cltca, Clathrin heavy chain, Danio rerio

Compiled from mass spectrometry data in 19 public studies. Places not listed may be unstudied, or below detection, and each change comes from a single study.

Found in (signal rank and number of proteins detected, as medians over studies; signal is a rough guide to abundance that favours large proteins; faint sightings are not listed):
- sperm	rank 28 of 4700 (1 study)
- gastrointestinal tract	rank 48 of 1700 (1 study)
- testis	rank 55 of 1100 (1 study)
- gut	rank 46 of 480 (1 study)
- atrium	rank 180 of 5300 (1 study)
- ventricle	rank 240 of 5000 (1 study)
- PAC2 cells	rank 310 of 6400 (1 study)
- embryo	rank 310 of 2700 (4 studies, 84 to 580)
- larval trunk	rank 480 of 5700 (1 study)
- heart	rank 230 of 1200 (1 study)
- liver	rank 390 of 3000 (2 studies, 230 to 560)
- endothelial cells	rank 340 of 2000 (1 study)
- eye	rank 390 of 1700 (2 studies, 180 to 610)
- telencephalon	rank 270 of 700 (1 study)
- tectum and habenula	rank 290 of 720 (1 study)
- heart atrium	rank 320 of 830 (1 study)
- medulla oblongata	rank 350 of 580 (1 study)

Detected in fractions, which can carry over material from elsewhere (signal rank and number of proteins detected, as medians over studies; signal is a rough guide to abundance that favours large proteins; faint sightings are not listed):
- retina photoreceptors, outer segments	rank 28 of 1000 (1 study)
- brain, myelin	rank 140 of 480 (1 study)

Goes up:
- day 28 (late stationary phase) vs day 4 (early exponential phase) [zebrafish PAC2 embryonic cell line cultured cells]: 1.7-fold (n=3)
- day 18 (early stationary phase) vs day 7 (mid-exponential phase) [zebrafish PAC2 embryonic cell line cultured cells]: 1.7-fold (n=3)